# A0A2K5WDB1, PABS domain-containing protein in Macaca fascicularis

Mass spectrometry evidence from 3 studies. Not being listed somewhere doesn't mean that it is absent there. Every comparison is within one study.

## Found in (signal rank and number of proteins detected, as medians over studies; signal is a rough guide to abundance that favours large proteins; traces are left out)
spinal cord: #1000 of 5200 (1 study)
cerebral cortex: #2100 of 5300 (1 study)
liver: #1900 of 4300 (1 study)

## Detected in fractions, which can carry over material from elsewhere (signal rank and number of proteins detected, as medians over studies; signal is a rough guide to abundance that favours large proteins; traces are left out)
cerebral cortex, synaptosomes: #830 of 7900 (1 study)